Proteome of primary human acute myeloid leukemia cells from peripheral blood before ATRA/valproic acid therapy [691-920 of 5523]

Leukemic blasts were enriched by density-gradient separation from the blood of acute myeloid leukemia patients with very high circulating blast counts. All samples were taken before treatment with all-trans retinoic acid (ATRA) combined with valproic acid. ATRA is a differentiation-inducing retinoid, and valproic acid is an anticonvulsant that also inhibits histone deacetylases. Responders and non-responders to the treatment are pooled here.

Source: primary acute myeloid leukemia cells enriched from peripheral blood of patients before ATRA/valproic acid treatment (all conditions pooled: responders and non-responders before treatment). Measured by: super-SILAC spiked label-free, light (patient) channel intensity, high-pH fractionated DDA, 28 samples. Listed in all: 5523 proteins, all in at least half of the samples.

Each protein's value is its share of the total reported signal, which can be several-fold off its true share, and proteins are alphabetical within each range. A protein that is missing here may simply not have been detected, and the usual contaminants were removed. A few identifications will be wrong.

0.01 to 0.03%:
gene	accession	name
AARS1	P49588	Alanine--tRNA ligase, cytoplasmic
ABHD10	Q9NUJ1	Palmitoyl-protein thioesterase ABHD10, mitochondrial
ACSL1	P33121	Long-chain-fatty-acid--CoA ligase 1
ACTL6A	O96019	Actin-like protein 6A
ADGRE5	P48960	Adhesion G protein-coupled receptor E5
ADH5	P11766	Alcohol dehydrogenase class-3
AGPS	O00116	Alkyldihydroxyacetonephosphate synthase, peroxisomal
AK3	Q9UIJ7	GTP:AMP phosphotransferase AK3, mitochondrial
AKR1A1	P14550	Aldo-keto reductase family 1 member A1
ALDH6A1	Q02252	Methylmalonate-semialdehyde/malonate-semialdehyde dehydrogenase [acylating], mitochondrial
ALDH9A1	P49189	4-trimethylaminobutyraldehyde dehydrogenase
ANKMY2	Q8IV38	Ankyrin repeat and MYND domain-containing protein 2
ANP32E	Q9BTT0	Acidic leucine-rich nuclear phosphoprotein 32 family member E
APOBR	Q0VD83	Apolipoprotein B receptor
APRT	P07741	Adenine phosphoribosyltransferase
AQR	O60306	RNA helicase aquarius
ARCN1	P48444	Coatomer subunit delta
ARHGEF2	Q92974	Rho guanine nucleotide exchange factor 2
ASAH1	Q13510	Acid ceramidase
ATP8B4	Q8TF62	Probable phospholipid-transporting ATPase IM
BAX	Q07812	Apoptosis regulator BAX
BCLAF1	Q9NYF8	Bcl-2-associated transcription factor 1
CACYBP	Q9HB71	Calcyclin-binding protein
CAD	P27708	Multifunctional protein CAD
CAPZA2	P47755	F-actin-capping protein subunit alpha-2
CBX1	P83916	Chromobox protein homolog 1
CBX5	P45973	Chromobox protein homolog 5
CD14	P08571	Monocyte differentiation antigen CD14
CD44	P16070	CD44 antigen
CHCHD3	Q9NX63	MICOS complex subunit MIC19
CHERP	Q8IWX8	Calcium homeostasis endoplasmic reticulum protein
CHTOP	Q9Y3Y2	Chromatin target of PRMT1 protein
CKAP4	Q07065	Cytoskeleton-associated protein 4
CNN2	Q99439	Calponin-2
CNPY3	Q9BT09	Protein canopy homolog 3
COPE	O14579	Coatomer subunit epsilon
COTL1	Q14019	Coactosin-like protein
COX5B	P10606	Cytochrome c oxidase subunit 5B, mitochondrial
COX6A1	P12074	Cytochrome c oxidase subunit 6A1, mitochondrial
CPSF6	Q16630	Cleavage and polyadenylation specificity factor subunit 6
CPT2	P23786	Carnitine O-palmitoyltransferase 2, mitochondrial
CREG1	O75629	Protein CREG1
CSNK2A1/CSNK2A3	P68400	Casein kinase II subunit alpha
CTNNBL1	Q8WYA6	Beta-catenin-like protein 1
CTSS	P25774	Cathepsin S
CTSZ	Q9UBR2	Cathepsin Z
CYC1	P08574	Cytochrome c1, heme protein, mitochondrial
CYCS	P99999	Cytochrome c
CYRIB	Q9NUQ9	CYFIP-related Rac1 interactor B
DBNL	Q9UJU6	Drebrin-like protein
DDX18	Q9NVP1	ATP-dependent RNA helicase DDX18
DDX23	Q9BUQ8	Probable ATP-dependent RNA helicase DDX23
DDX42	Q86XP3	ATP-dependent RNA helicase DDX42
DIAPH1	O60610	Protein diaphanous homolog 1
DNAJC13	O75165	DnaJ homolog subfamily C member 13
DOCK8	Q8NF50	Dedicator of cytokinesis protein 8
DPP3	Q9NY33	Dipeptidyl peptidase 3
DPP7	Q9UHL4	Dipeptidyl peptidase 2
DYSF	O75923	Dysferlin
ECI1	P42126	Enoyl-CoA delta isomerase 1, mitochondrial
EHD1	Q9H4M9	EH domain-containing protein 1
EIF2S1	P05198	Eukaryotic translation initiation factor 2 subunit 1
EIF3G	O75821	Eukaryotic translation initiation factor 3 subunit G
EIF3H	O15372	Eukaryotic translation initiation factor 3 subunit H
EIF3I	Q13347	Eukaryotic translation initiation factor 3 subunit I
ELMO1	Q92556	Engulfment and cell motility protein 1
ERAP1	Q9NZ08	Endoplasmic reticulum aminopeptidase 1
FABP5	Q01469	Fatty acid-binding protein 5
FEN1	P39748	Flap endonuclease 1
FKBP4	Q02790	Peptidyl-prolyl cis-trans isomerase FKBP4
FLII	Q13045	Protein flightless-1 homolog
FTH1	P02794	Ferritin heavy chain
G3BP1	Q13283	Ras GTPase-activating protein-binding protein 1
GAA	P10253	Lysosomal alpha-glucosidase
GART	P22102	Trifunctional purine biosynthetic protein adenosine-3
GGH	Q92820	Gamma-glutamyl hydrolase
GLG1	Q92896	Golgi apparatus protein 1
GLO1	Q04760	Lactoylglutathione lyase
GMPS	P49915	GMP synthase [glutamine-hydrolyzing]
GSR	P00390	Glutathione reductase, mitochondrial
GSTO1	P78417	Glutathione S-transferase omega-1
GUSB	P08236	Beta-glucuronidase
H2AC21	Q8IUE6	Histone H2A type 2-B
HCLS1	P14317	Hematopoietic lineage cell-specific protein
HEXA	P06865	Beta-hexosaminidase subunit alpha
HLA-DRA	P01903	HLA class II histocompatibility antigen, DR alpha chain
HM13	Q8TCT9	Signal peptide peptidase
HSPH1	Q92598	Heat shock protein 105 kDa
HUWE1	Q7Z6Z7	E3 ubiquitin-protein ligase HUWE1
IARS1	P41252	Isoleucine--tRNA ligase, cytoplasmic
IQGAP2	Q13576	Ras GTPase-activating-like protein IQGAP2
ITGAL	P20701	Integrin alpha-L
ITGB1	P05556	Integrin beta-1
KDM1A	O60341	Lysine-specific histone demethylase 1A
KPNA4	O00629	Importin subunit alpha-3
KTN1	Q86UP2	Kinectin
LAMTOR1	Q6IAA8	Ragulator complex protein LAMTOR1
LARS1	Q9P2J5	Leucine--tRNA ligase, cytoplasmic
LETM1	O95202	Mitochondrial proton/calcium exchanger protein
LSP1	P33241	Lymphocyte-specific protein 1
LYN	P07948	Tyrosine-protein kinase Lyn
MACF1	Q9UPN3	Microtubule-actin cross-linking factor 1, isoforms 1/2/3/4/5
MAPRE1	Q15691	Microtubule-associated protein RP/EB family member 1
MT-CO1	P00395	Cytochrome c oxidase subunit 1
MTCH2	Q9Y6C9	Mitochondrial carrier homolog 2
MTPN	P58546	Myotrophin
MTREX	P42285	Exosome RNA helicase MTR4
MYBBP1A	Q9BQG0	Myb-binding protein 1A
NCBP1	Q09161	Nuclear cap-binding protein subunit 1
NDUFA13	Q9P0J0	NADH dehydrogenase [ubiquinone] 1 alpha subcomplex subunit 13
NDUFA4	O00483	Cytochrome c oxidase subunit NDUFA4
NDUFA9	Q16795	NADH dehydrogenase [ubiquinone] 1 alpha subcomplex subunit 9, mitochondrial
NDUFS2	O75306	NADH dehydrogenase [ubiquinone] iron-sulfur protein 2, mitochondrial
NDUFS3	O75489	NADH dehydrogenase [ubiquinone] iron-sulfur protein 3, mitochondrial
NHERF1	O14745	Na(+)/H(+) exchange regulatory cofactor NHE-RF1
NHP2	Q9NX24	H/ACA ribonucleoprotein complex subunit 2
NIPSNAP1	Q9BPW8	Protein NipSnap homolog 1
NOMO2	Q5JPE7	BOS complex subunit NOMO2
NPEPPS	P55786	Puromycin-sensitive aminopeptidase
NSUN2	Q08J23	RNA cytosine C(5)-methyltransferase NSUN2
NUCB2	P80303	Nucleobindin-2
NUP155	O75694	Nuclear pore complex protein Nup155
NUP160	Q12769	Nuclear pore complex protein Nup160
NUP205	Q92621	Nuclear pore complex protein Nup205
PAK2	Q13177	Serine/threonine-protein kinase PAK 2
PCMT1	P22061	Protein-L-isoaspartate(D-aspartate) O-methyltransferase
PECAM1	P16284	Platelet endothelial cell adhesion molecule
PELP1	Q8IZL8	Proline-, glutamic acid- and leucine-rich protein 1
PHYKPL	Q8IUZ5	5-phosphohydroxy-L-lysine phospho-lyase
PLEK	P08567	Pleckstrin
PNN	Q9H307	Pinin
POLR2B	P30876	DNA-directed RNA polymerase II subunit RPB2
PPP2CA	P67775	Serine/threonine-protein phosphatase 2A catalytic subunit alpha isoform
PRCP	P42785	Lysosomal Pro-X carboxypeptidase
PRDX4	Q13162	Peroxiredoxin-4
PRKCB	P05771	Protein kinase C beta type
PRKCD	Q05655	Protein kinase C delta type
PRMT1	Q99873	Protein arginine N-methyltransferase 1
PRPF40A	O75400	Pre-mRNA-processing factor 40 homolog A
PRPF6	O94906	Pre-mRNA-processing factor 6
PSMA3	P25788	Proteasome subunit alpha type-3
PSMA5	P28066	Proteasome subunit alpha type-5
PSMB1	P20618	Proteasome subunit beta type-1
PSMB2	P49721	Proteasome subunit beta type-2
PSMB8	P28062	Proteasome subunit beta type-8
PSMC2	P35998	26S proteasome regulatory subunit 7
PSMC3	P17980	26S proteasome regulatory subunit 6A
PSMC4	P43686	26S proteasome regulatory subunit 6B
PSMC5	P62195	26S proteasome regulatory subunit 8
PSMC6	P62333	26S proteasome regulatory subunit 10B
PSMD1	Q99460	26S proteasome non-ATPase regulatory subunit 1
PSMD11	O00231	26S proteasome non-ATPase regulatory subunit 11
PSMD3	O43242	26S proteasome non-ATPase regulatory subunit 3
PYCARD	Q9ULZ3	Apoptosis-associated speck-like protein containing a CARD
RAB10	P61026	Ras-related protein Rab-10
RAB1B	Q9H0U4	Ras-related protein Rab-1B
RAB2A	P61019	Ras-related protein Rab-2A
RAB5C	P51148	Ras-related protein Rab-5C
RAB6A	P20340	Ras-related protein Rab-6A
RAD21	O60216	Double-strand-break repair protein rad21 homolog
RANBP1	P43487	Ran-specific GTPase-activating protein
RARS1	P54136	Arginine--tRNA ligase, cytoplasmic
RAVER1	Q8IY67	Ribonucleoprotein PTB-binding 1
RNASET2	O00584	Ribonuclease T2
RNF213	Q63HN8	E3 ubiquitin-protein ligase RNF213
RNPEP	Q9H4A4	Aminopeptidase B
RNPS1	Q15287	RNA-binding protein with serine-rich domain 1
RPL31	P62899	Large ribosomal subunit protein eL31
RPL35	P42766	Large ribosomal subunit protein uL29
RPL36	Q9Y3U8	Large ribosomal subunit protein eL36
RPS21	P63220	Small ribosomal subunit protein eS21
RPS24	P62847	Small ribosomal subunit protein eS24
RTN3	O95197	Reticulon-3
S100A6	P06703	Protein S100-A6
SAP18	O00422	Histone deacetylase complex subunit SAP18
SART3	Q15020	Spliceosome associated factor 3, U4/U6 recycling protein
SCP2	P22307	Sterol carrier protein 2
SDHB	P21912	Succinate dehydrogenase [ubiquinone] iron-sulfur subunit, mitochondrial
SEC13	P55735	Protein SEC13 homolog
SEC61A1	P61619	Protein transport protein Sec61 subunit alpha isoform 1
SEPTIN6	Q14141	Septin-6
SEPTIN9	Q9UHD8	Septin-9
SERPINA3	P01011	Alpha-1-antichymotrypsin
SERPINB6	P35237	Serpin B6
SFN	P31947	14-3-3 protein sigma
SFXN3	Q9BWM7	Sideroflexin-3
SH3BGRL3	Q9H299	SH3 domain-binding glutamic acid-rich-like protein 3
SLC25A11	Q02978	Mitochondrial 2-oxoglutarate/malate carrier protein
SLC25A24	Q6NUK1	Mitochondrial adenyl nucleotide antiporter SLC25A24
SMARCB1	Q12824	SWI/SNF-related matrix-associated actin-dependent regulator of chromatin subfamily B member 1
SMARCD2	Q92925	SWI/SNF-related matrix-associated actin-dependent regulator of chromatin subfamily D member 2
SMARCE1	Q969G3	SWI/SNF-related matrix-associated actin-dependent regulator of chromatin subfamily E member 1
SMCHD1	A6NHR9	Structural maintenance of chromosomes flexible hinge domain-containing protein 1
SMU1	Q2TAY7	WD40 repeat-containing protein SMU1
SNRNP40	Q96DI7	U5 small nuclear ribonucleoprotein 40 kDa protein
SNRPA	P09012	U1 small nuclear ribonucleoprotein A
SNRPF	P62306	Small nuclear ribonucleoprotein F
SNU13	P55769	NHP2-like protein 1
SNW1	Q13573	SNW domain-containing protein 1
SRI	P30626	Sorcin
SRP68	Q9UHB9	Signal recognition particle subunit SRP68
SRP72	O76094	Signal recognition particle subunit SRP72
SRP9	P49458	Signal recognition particle 9 kDa protein
SRRM2	Q9UQ35	Serine/arginine repetitive matrix protein 2
SSR1	P43307	Translocon-associated protein subunit alpha
SSR4	P51571	Translocon-associated protein subunit delta
STAT3	P40763	Signal transducer and activator of transcription 3
STT3B	Q8TCJ2	Dolichyl-diphosphooligosaccharide--protein glycosyltransferase subunit STT3B
SUB1	P53999	Activated RNA polymerase II transcriptional coactivator p15
SUCLA2	Q9P2R7	Succinate--CoA ligase [ADP-forming] subunit beta, mitochondrial
SUCLG2	Q96I99	Succinate--CoA ligase [GDP-forming] subunit beta, mitochondrial
SUMO2	P61956	Small ubiquitin-related modifier 2
SUPT6H	Q7KZ85	Transcription elongation factor SPT6
TBXAS1	P24557	Thromboxane-A synthase
TCERG1	O14776	Transcription elongation regulator 1
TFAM	Q00059	Transcription factor A, mitochondrial
TMT1A	Q9H8H3	Thiol S-methyltransferase TMT1A
TMX1	Q9H3N1	Thioredoxin-related transmembrane protein 1
TNPO1	Q92973	Transportin-1
TOMM70	O94826	Mitochondrial import receptor subunit TOM70
TWF2	Q6IBS0	Twinfilin-2
TXNRD1	Q16881	Thioredoxin reductase 1, cytoplasmic
UBE2N	P61088	Ubiquitin-conjugating enzyme E2 N
UBTF	P17480	Nucleolar transcription factor 1
UGP2	Q16851	UTP--glucose-1-phosphate uridylyltransferase
UQCRFS1/UQCRFS1P1	P47985	Cytochrome b-c1 complex subunit Rieske, mitochondrial
USP5	P45974	Ubiquitin carboxyl-terminal hydrolase 5
VASP	P50552	Vasodilator-stimulated phosphoprotein
WARS1	P23381	Tryptophan--tRNA ligase, cytoplasmic
YBX1	P67809	Y-box-binding protein 1